## DUF218 domain-containing protein (PA3985) in Pseudomonas aeruginosa

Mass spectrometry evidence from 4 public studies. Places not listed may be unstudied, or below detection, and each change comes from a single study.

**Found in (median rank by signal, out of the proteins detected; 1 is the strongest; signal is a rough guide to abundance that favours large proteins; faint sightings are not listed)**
* cultured cells (Pseudomonas aeruginosa with Pseudomonas phage WCHPA-P1)	no. 1800 of 3400 (1 study)
* cultured cells	no. 2400 of 3900 (1 study)

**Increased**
* carbenicillin (4 h) vs untreated 4 h control [Pseudomonas aeruginosa clinical isolate LESB58 grown in cation-adjusted Mueller-Hinton broth]: 5.4x (n=4)

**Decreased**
* oxaborole-resistant mutant 5 vs wild type [Pseudomonas aeruginosa cultured in LB medium to early stationary phase]: 1.9x (n=4)
* oxaborole-resistant mutant 7 vs wild type [Pseudomonas aeruginosa cultured in LB medium to early stationary phase]: quantified only in Wild type (n=4)
* oxaborole-resistant mutant 10 vs wild type [Pseudomonas aeruginosa cultured in LB medium to early stationary phase]: 2.2x (n=4)
* oxaborole-resistant mutant 11 vs wild type [Pseudomonas aeruginosa cultured in LB medium to early stationary phase]: 2.7x (n=4)